# Capping actin protein, gelsolin like (CAPG) in Felis catus [M3W087]

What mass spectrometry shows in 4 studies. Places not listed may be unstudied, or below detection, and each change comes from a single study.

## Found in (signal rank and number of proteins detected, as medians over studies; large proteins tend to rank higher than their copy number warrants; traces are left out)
- connective tissue: #290 of 1800 (1 study)
- renal medulla: #440 of 2400 (1 study)
- renal cortex: #580 of 2600 (1 study)
- blood serum: #680 of 1600 (1 study)
- oocytes: #1800 of 3200 (1 study)